Zea mays LOC100193743 (Malate dehydrogenase) [B4FG53]

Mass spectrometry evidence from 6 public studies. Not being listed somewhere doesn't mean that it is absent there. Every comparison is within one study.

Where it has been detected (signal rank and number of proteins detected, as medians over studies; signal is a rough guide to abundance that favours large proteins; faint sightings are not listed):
embryo  no. 510 of 1700 (1 study)
leaf  no. 700 of 1400 (2 studies, 380 to 1000)
root  no. 780 of 1600 (2 studies, 480 to 1100)

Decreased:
callus induced in culture from immature zygotic embryos of maize Tuxpeño VS-535 vs immature zygotic embryos of maize Tuxpeño VS-535; callus induced from immature embryo (one month) vs immature embryo: 2x (n=3)
leaves of drought-sensitive popcorn inbred line L61 (Zea mays var. everta); water stress vs well-watered: 2.2x (n=3)